Title: F09B12.3 Putative phospholipase B-like 2 in Caenorhabditis elegans [O62146]

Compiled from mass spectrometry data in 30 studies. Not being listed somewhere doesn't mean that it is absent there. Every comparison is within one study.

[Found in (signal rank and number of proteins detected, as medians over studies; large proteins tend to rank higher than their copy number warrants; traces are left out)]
* larva	#240 of 3300 (1 study)
* adult worm	#190 of 2100 (1 study)
* L4 larva	#270 of 3800 (2 studies, 260 to 280)
* dauer larva	#260 of 3100 (1 study)
* young adult	#450 of 4900 (3 studies, 220 to 1100)
* intestine	#320 of 2100 (1 study)
* whole body	#640 of 4900 (10 studies, middle half 480 to 800)
* whole organism	#630 of 3800 (7 studies, 420 to 1300)
* whole animal	#740 of 4700 (4 studies, 490 to 990)
* gonad	#890 of 2500 (1 study)
* gravid adult	#1400 of 3400 (1 study)

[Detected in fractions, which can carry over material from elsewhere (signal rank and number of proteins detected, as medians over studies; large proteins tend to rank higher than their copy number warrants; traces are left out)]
* L4 larva, mitochondria	#98 of 5900 (1 study)
* whole-animal lysate, soluble fraction	#570 of 4000 (1 study)
* whole animal, polysomes	#520 of 2900 (1 study)
* whole animal, insoluble fraction	#940 of 3900 (1 study)

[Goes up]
* polysome fraction of Caenorhabditis elegans; GCN1 mutant vs wild type, young: 1.7× (n=3)
* insoluble fraction of lysate from non-synchronized hsp-17 deletion Caenorhabditis elegans heated at 37 °C; added Sip1 vs no added chaperone: 10× (n=4)
* whole adult C. elegans worms; daf-2(e1370) vs wild type, both at day 15 of adulthood: 1.7× (n=4)
* whole 4-day-old adult Caenorhabditis elegans EG1285 unc-47p::GFP GABAergic reporter worms; 200 µg/mL silica nanoparticles vs water mock control: 1.8× (n=6)

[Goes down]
* single whole adult Caenorhabditis elegans worms; adult day 10 vs adult day 1: 3.5× (n=10)
* single whole adult Caenorhabditis elegans worms; adult day 5 vs adult day 1: 1.9× (n=11)
* single whole adult Caenorhabditis elegans worms; adult day 10 vs adult day 5: 2× (n=10)
* insoluble protein aggregates from Caenorhabditis elegans; day 6 vs day 0, wild type: 2.1× (n=3)
* whole adult Caenorhabditis elegans worms fed E. coli HT115; tif-1A RNAi vs control RNAi at adult day 12: 1.7× (n=5)

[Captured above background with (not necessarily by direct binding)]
* GFP-Trap pull-downs from Caenorhabditis elegans; GCN-1 pull-down vs N2 control: 3.3× (n=3)

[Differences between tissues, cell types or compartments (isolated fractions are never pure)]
* Caenorhabditis elegans; gonad vs intestine, single-worm tissue: 7.9× lower (n=6)
* Caenorhabditis elegans; gonad vs intestine, tissue pooled from five worms: 11× lower (n=4)
* Caenorhabditis elegans; gonad vs intestine: quantified only in intestine (n=3)